# HSCB (HscB mitochondrial iron-sulfur cluster co-chaperone), Equus caballus

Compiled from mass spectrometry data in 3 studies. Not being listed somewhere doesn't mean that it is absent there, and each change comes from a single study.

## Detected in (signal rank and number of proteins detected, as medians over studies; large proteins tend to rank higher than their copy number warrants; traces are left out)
* left atrium  #1000 of 3100 (3 studies, 890 to 1700)
* left ventricle  #1200 of 3600 (2 studies, 740 to 1700)
* right atrium  #1400 of 3900 (2 studies, 840 to 1900)
* right ventricle  #1800 of 4600 (1 study)